Amuc_1274 Uncharacterized protein, Akkermansia muciniphila [B2URL4]

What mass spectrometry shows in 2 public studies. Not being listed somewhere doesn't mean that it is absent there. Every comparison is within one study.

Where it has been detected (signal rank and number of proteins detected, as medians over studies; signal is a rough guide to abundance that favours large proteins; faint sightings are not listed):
- cultured cells; no. 900 of 1500 (1 study)

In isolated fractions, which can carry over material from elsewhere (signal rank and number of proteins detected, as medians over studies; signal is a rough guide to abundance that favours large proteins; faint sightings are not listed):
- cultured cells, extracellular vesicles; no. 230 of 1200 (1 study)

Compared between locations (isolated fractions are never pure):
- secreted fractions of Akkermansia muciniphila culture medium; extracellular vesicles vs EV-free supernatant: 7.5x higher (n=3)